A0A3Q7H1L0 (peptidylprolyl isomerase) in Solanum lycopersicum

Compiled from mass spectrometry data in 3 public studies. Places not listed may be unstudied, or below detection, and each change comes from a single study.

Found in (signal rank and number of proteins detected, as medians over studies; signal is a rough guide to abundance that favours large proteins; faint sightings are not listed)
stamen  #230 of 2100 (1 study)
leaf  #260 of 2100 (1 study)

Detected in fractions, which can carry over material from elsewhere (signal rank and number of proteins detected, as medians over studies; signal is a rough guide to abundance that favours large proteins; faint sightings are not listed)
phloem exudate  #300 of 1900 (1 study)